Title: WASHC2A – WASH complex subunit 2A in Homo sapiens (entries 1 to 210 of 632)

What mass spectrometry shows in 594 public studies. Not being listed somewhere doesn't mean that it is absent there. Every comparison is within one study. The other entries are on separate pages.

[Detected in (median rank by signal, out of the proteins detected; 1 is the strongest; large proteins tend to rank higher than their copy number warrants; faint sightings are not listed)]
  iPSC-derived retinal pigment epithelium: no. 260 of 7600 (1 study)
  RC-K8 cells: no. 460 of 7800 (1 study)
  NCI-H929 cells: no. 550 of 8500 (1 study)
  fibroblasts (Homo sapiens with Murine respirovirus): no. 520 of 7300 (1 study)
  renal proximal tubular epithelial cells: no. 530 of 7500 (1 study)
  HCA2 fibroblasts: no. 280 of 2000 (1 study)
  fibroblasts (Homo sapiens with human cytomegalovirus): no. 530 of 6600 (1 study)
  renal proximal tubular epithelial cells (Homo sapiens with BK polyomavirus): no. 570 of 7500 (1 study)
  HFFF-TERT fibroblasts (Homo sapiens with Human betaherpesvirus 5): no. 560 of 7000 (2 studies, 500 to 620)
  HFFF-TERT fibroblasts (Homo sapiens with human cytomegalovirus): no. 530 of 5800 (1 study)
  SW480 and SW620 cells: no. 450 of 3700 (1 study)
  retinal pigment epithelium: no. 640 of 7100 (1 study)
  urothelial cells: no. 660 of 7500 (1 study)
  urothelial cells (Homo sapiens with BK polyomavirus): no. 680 of 7500 (1 study)
  mammary epithelial and breast cancer cell lines: no. 520 of 4300 (1 study)
  HFFF2 cells: no. 700 of 6700 (1 study)
  pancreatic cancer cell lines: no. 530 of 3500 (1 study)
  KBM-7 cells: no. 780 of 7500 (1 study)
  kidney tubulointerstitium: no. 750 of 6800 (1 study)
  JJN-3 cells: no. 840 of 8400 (1 study)
  MEL202 R625G-DEG cells: no. 870 of 7900 (1 study)
  HFFF2 cells (Homo sapiens with Human betaherpesvirus 5): no. 840 of 6800 (1 study)
  iPSC-derived cortical neurons: no. 710 of 4600 (1 study)
  GSC456 glioblastoma stem cells: no. 880 of 7000 (1 study)
  HFFF-TERT fibroblasts: no. 920 of 6900 (2 studies, 600 to 1200)
  pleura: no. 830 of 5500 (1 study)
  NCI-H1568 cells: no. 980 of 7200 (1 study)
  fibroblasts: no. 1000 of 7300 (3 studies, 520 to 1900)
  RERF-LC-KJ cells: no. 690 of 3300 (1 study)
  HFFF-TERT fibroblasts (Homo sapiens with Vaccinia virus): no. 1000 of 6900 (2 studies, 670 to 1400)
  BT-549 cells: no. 1000 of 7000 (3 studies, 570 to 2000)
  dental pulp stem cells: no. 820 of 4400 (1 study)
  LNCaP AI cells: no. 1000 of 6700 (1 study)
  GP2d cells: no. 1000 of 6200 (1 study)
  naive pluripotent stem cells: no. 840 of 4300 (1 study)
  embryoid bodies: no. 1300 of 9500 (1 study)
  Tig120 fibroblasts: no. 760 of 3500 (1 study)
  SW1990 cells: no. 1100 of 7000 (1 study)
  SGBS preadipocytes: no. 670 of 2600 (1 study)
  AC16 cells (Homo sapiens with Severe acute respiratory syndrome coronavirus 2): no. 870 of 4400 (1 study)
  ABC-1 cells: no. 800 of 3300 (1 study)
  ARPE-19 cells: no. 1300 of 8300 (1 study)
  CD34+ hematopoietic stem/progenitor cells: no. 1200 of 7000 (1 study)
  head and neck squamous cell carcinoma tumor: no. 1400 of 9200 (1 study)
  AsPC-1 cells: no. 1100 of 5300 (2 studies, 740 to 1400)
  tumor: no. 1100 of 6200 (1 study)
  Ishikawa cells: no. 1200 of 6800 (1 study)
  chorionic villus: no. 380 of 680 (1 study)
  kidney tubular epithelial cells: no. 1400 of 9200 (1 study)
  TIG-3 cells: no. 1200 of 6700 (1 study)
  SCC13 cells: no. 1000 of 4400 (1 study)
  hepatocyte-like cells: no. 900 of 3300 (1 study)
  U-87 MG cells: no. 1400 of 7400 (3 studies, 1000 to 3100)
  kidney cortex: no. 1200 of 6200 (1 study)
  Hs 578T cells: no. 1200 of 5600 (2 studies, 530 to 1900)
  macrophages: no. 1000 of 3900 (1 study)
  cytotrophoblast progenitor cells: no. 890 of 2900 (1 study)
  pancreatic neuroendocrine neoplasm: no. 1400 of 7000 (1 study)
  SK-N-SH cells (Homo sapiens with Severe acute respiratory syndrome coronavirus 2): no. 1100 of 4600 (1 study)
  aortic endothelial cells: no. 1000 of 3700 (1 study)
  hepatic progenitor cells: no. 980 of 3400 (1 study)
  metastatic pancreatic ductal adenocarcinoma tumor: no. 1400 of 7000 (1 study)
  motor cortex: no. 950 of 3000 (1 study)
  KMS-34 cells: no. 1200 of 4700 (1 study)
  Kasumi-1 cells: no. 1300 of 5000 (2 studies, 660 to 1900)
  Patu-T cells: no. 940 of 2800 (1 study)
  fibroblasts (Homo sapiens with Human betaherpesvirus 5): no. 1500 of 6900 (1 study)
  HK-2 cells (Homo sapiens with Severe acute respiratory syndrome coronavirus 2): no. 1200 of 4300 (1 study)
  MCF7-TR cells: no. 660 of 1300 (1 study)
  luminal progenitor cells: no. 1400 of 5800 (1 study)
  HaCaT cells (Homo sapiens with Human alphaherpesvirus 1): no. 1500 of 5800 (1 study)
  skeletal muscle myotubes: no. 1100 of 3300 (1 study)
  monocyte-derived macrophages: no. 1400 of 5000 (4 studies, 1200 to 1700)
  MOLT-4 cells: no. 1400 of 5000 (1 study)
  mesenchymal stem cells: no. 1700 of 6900 (2 studies, 1100 to 2200)
  THP-1 macrophages (Homo sapiens with Vaccinia virus): no. 1700 of 7200 (1 study)
  SW1710 cells: no. 1000 of 2500 (1 study)
  coronary artery smooth muscle cells: no. 1200 of 3600 (2 studies, 1200 to 1300)
  lentoid bodies: no. 1900 of 8700 (1 study)
  AML cells: no. 1600 of 5800 (2 studies, 470 to 2700)
  ACHN cells: no. 1200 of 3400 (1 study)
  GAMG cells: no. 1800 of 7400 (1 study)
  bronchial epithelial cells: no. 1600 of 5500 (1 study)
  OCI-AML5 cells: no. 1600 of 5900 (1 study)
  HUVEC-CS cells: no. 1700 of 5900 (1 study)
  right atrium: no. 1600 of 5200 (2 studies, 1100 to 2100)
  KM12L4a cells: no. 1600 of 5600 (1 study)
  skeletal muscle fibers: no. 1200 of 3200 (1 study)
  PANC-1 cells: no. 1900 of 7200 (4 studies, 760 to 3800)
  trophectoderm stem cells: no. 1200 of 3000 (1 study)
  Ewing sarcoma cells: no. 1900 of 7300 (1 study)
  bronchial epithelial cells (Homo sapiens with Severe acute respiratory syndrome-related coronavirus): no. 1600 of 5400 (1 study)
  glioblastoma tumor: no. 1300 of 3100 (1 study)
  NCI-H292 cells: no. 1800 of 6000 (1 study)
  AML blasts: no. 1600 of 5000 (1 study)
  BT40 cells: no. 1600 of 4600 (1 study)
  EOL-1 cells: no. 1800 of 5900 (1 study)
  OCI-AML2 cells: no. 1800 of 6100 (1 study)
  ML-2 cells: no. 1800 of 5800 (1 study)
  spleen: no. 1300 of 3200 (1 study)
  liver sinusoidal endothelial cells: no. 1900 of 6800 (1 study)
  bronchial epithelial cells (Homo sapiens with Severe acute respiratory syndrome coronavirus 2): no. 1700 of 5400 (1 study)
  skin fibroblasts: no. 1500 of 3900 (6 studies, 780 to 3400)
  synovial fibroblasts: no. 1100 of 2200 (1 study)
  SK-BR-3 cells: no. 1800 of 5700 (2 studies, 1300 to 2300)
  hepatic stellate cells: no. 1900 of 6400 (1 study)
  RPTEC/TERT1 cells: no. 1400 of 3300 (2 studies, 1300 to 1400)
  BJ-5ta cells: no. 1900 of 6400 (1 study)
  kidney: no. 1700 of 5200 (2 studies, 1400 to 2000)
  THP-1 macrophages: no. 1600 of 4800 (6 studies, 580 to 3500)
  HaCaT cells: no. 2200 of 8400 (3 studies, 1500 to 3900)
  meibomian gland carcinoma cells: no. 1500 of 3800 (1 study)
  HCT-15 cells: no. 1800 of 5900 (2 studies, 1800 to 1900)
  intestine: no. 1100 of 2200 (1 study)
  RS4;11 cells: no. 1900 of 5800 (1 study)
  peripheral blood leukemia cells: no. 1800 of 5600 (3 studies)
  LS1034 cells: no. 2200 of 7900 (1 study)
  A-498 cells: no. 1800 of 5300 (2 studies, 1700 to 1900)
  SIG-M5 cells: no. 1900 of 5800 (1 study)
  HLE-B3 cells: no. 1700 of 4600 (1 study)
  kidney tubules: no. 1700 of 5000 (1 study)
  Panc 10.05 cells: no. 1800 of 5500 (1 study)
  HT-1080 cells: no. 2000 of 6500 (2 studies, 1900 to 2100)
  dorsolateral prefrontal cortex: no. 1300 of 2800 (1 study)
  OCI-Ly1 cells: no. 2200 of 7900 (1 study)
  Caco-2 cells (Homo sapiens with Severe acute respiratory syndrome coronavirus 2): no. 1700 of 4900 (3 studies, 1400 to 2800)
  OVCAR-8 cells: no. 2000 of 6000 (1 study)
  Mast97 cells: no. 2400 of 8700 (1 study)
  HFF-1 cells: no. 1900 of 5400 (3 studies, 1400 to 2900)
  ME-1 cells: no. 1900 of 5800 (1 study)
  embryonic stem cells: no. 2300 of 8100 (4 studies, 1000 to 4400)
  dermal microvascular endothelial cells: no. 2100 of 6700 (2 studies, 580 to 3600)
  bone marrow mesenchymal progenitor cells: no. 1500 of 3500 (1 study)
  myocardium: no. 2000 of 6000 (1 study)
  peripheral blood AML blasts: no. 1900 of 5500 (1 study)
  iPSC-derived myoblasts: no. 2000 of 5700 (1 study)
  esophagus: no. 2000 of 6000 (1 study)
  HEK293 cells: no. 2200 of 7000 (25 studies, middle half 1700 to 3300)
  cardiac fibroblasts: no. 1300 of 2400 (1 study)
  coronary artery endothelial cells: no. 1300 of 2600 (2 studies, 1200 to 1500)
  cultured breast cell line: no. 2200 of 6900 (1 study)
  podocytes: no. 1400 of 2900 (1 study)
  prefrontal cortex: no. 2400 of 8500 (1 study)
  neutrophils: no. 1400 of 2900 (4 studies, 780 to 1800)
  ERα-CALUX cells: no. 1800 of 4700 (1 study)
  NB4 cells: no. 2100 of 6000 (1 study)
  PL-21 cells: no. 2000 of 5700 (1 study)
  LX-2 cells: no. 2300 of 7300 (2 studies, 1600 to 2900)
  MCF-7 cells: no. 2200 of 6700 (14 studies, middle half 1300 to 3200)
  HFF-1 cells (Homo sapiens with Human betaherpesvirus 5): no. 1900 of 5100 (1 study)
  BeWo b30 cells: no. 1700 of 4000 (1 study)
  MOLM-13 cells: no. 2400 of 7600 (2 studies, 1800 to 2900)
  circulating osteoprogenitor cells: no. 1400 of 2900 (1 study)
  skin-derived mast cells: no. 1700 of 4100 (1 study)
  HFF-1 cells (Homo sapiens with Monkeypox virus): no. 1500 of 3000 (1 study)
  MDA-MB-231-LM2 cells: no. 2000 of 5600 (1 study)
  HPAC cells: no. 2100 of 6100 (1 study)
  SET-2 cells: no. 2100 of 5900 (1 study)
  monocytes: no. 1700 of 3900 (1 study)
  DKFZ-BT40 cells: no. 2100 of 5600 (1 study)
  NCI-H838 cells: no. 1600 of 3100 (1 study)
  SK-OV-3 cells: no. 1700 of 3900 (4 studies, 1100 to 2200)
  A2780 cells: no. 2000 of 4900 (3 studies, 680 to 2600)
  adipocytes: no. 1500 of 3000 (1 study)
  HEK293T cells: no. 2100 of 5800 (19 studies, middle half 1400 to 3200)
  SNU-387 cells: no. 2200 of 6300 (2 studies, 530 to 3900)
  brain microvascular endothelial cells: no. 2000 of 5100 (4 studies, 1700 to 3700)
  MDA-MB-231 cells: no. 2200 of 6000 (18 studies, middle half 1700 to 2800)
  bone marrow plasma cells: no. 2200 of 5900 (1 study)
  iPSC-derived macrophages: no. 1900 of 4500 (4 studies, 890 to 2200)
  U937 cells: no. 2100 of 5400 (2 studies, 1900 to 2300)
  MM.1S cells: no. 2200 of 5900 (5 studies, 640 to 3400)
  PLB-985 cells: no. 2200 of 5900 (1 study)
  cerebral cortex: no. 2300 of 6200 (2 studies, 2200 to 2300)
  KG-1a cells: no. 2200 of 6000 (1 study)
  BJ fibroblasts: no. 1400 of 2500 (1 study)
  MD55A3 cells: no. 2500 of 7700 (1 study)
  tonsil: no. 2100 of 5000 (1 study)
  NT2-D1 cells: no. 2000 of 4800 (1 study)
  HPNE cells: no. 2100 of 4900 (1 study)
  MAST109 cells: no. 2700 of 8700 (1 study)
  T47D cells: no. 2100 of 5200 (6 studies, 430 to 3600)
  NCI-H1975 cells: no. 1600 of 3000 (1 study)
  iPSC-derived midbrain progenitor cells: no. 2400 of 6700 (1 study)
  bronchoalveolar lavage fluid: no. 1700 of 3300 (2 studies, 720 to 2700)
  UPMM2 cells: no. 1600 of 3000 (1 study)
  WI-38 cells: no. 1500 of 2500 (1 study)
  OCI-AML3 cells: no. 2100 of 5100 (2 studies, 1600 to 2600)
  hippocampus: no. 1900 of 4100 (2 studies, 1800 to 2100)
  DKFZ-BT66 cells: no. 2200 of 5700 (1 study)
  monocyte-derived dendritic cells: no. 1400 of 2100 (1 study)
  WPMY-1 cells: no. 1600 of 3100 (1 study)
  lymphoma cell lines: no. 2800 of 9100 (1 study)
  A549 cells: no. 2600 of 7500 (14 studies, middle half 1400 to 3200)
  Ewing sarcoma xenograft tumors (Homo sapiens with Mus musculus): no. 2200 of 5600 (1 study)
  nasal epithelium ALI culture: no. 2000 of 4300 (1 study)
  KCNR cells: no. 2800 of 8700 (1 study)
  H4 cells: no. 2200 of 5100 (1 study)
  cholangiocytes: no. 2600 of 7500 (1 study)
  KGN cells: no. 2000 of 4600 (2 studies, 1800 to 2300)
  SH-SY5Y cells: no. 2600 of 7500 (11 studies, middle half 2300 to 3700)
  THP-1 cells (Homo sapiens with Mycobacterium marinum): no. 1700 of 3100 (1 study)
  subcutaneous adipose tissue: no. 2100 of 4800 (2 studies, 1800 to 2500)
  OE33 cells: no. 2300 of 5500 (1 study)
  nasal epithelium ALI culture (Homo sapiens with Severe acute respiratory syndrome coronavirus 2): no. 2000 of 4300 (1 study)
  THP-1 cells: no. 2400 of 6000 (6 studies, 660 to 2800)
  articular chondrocytes: no. 2600 of 7200 (1 study)
  HPAF-II cells: no. 2200 of 4900 (1 study)
  dermal fibroblasts: no. 2300 of 5400 (4 studies, 1200 to 3000)
  U251 cells: no. 2500 of 6600 (2 studies, 2200 to 2900)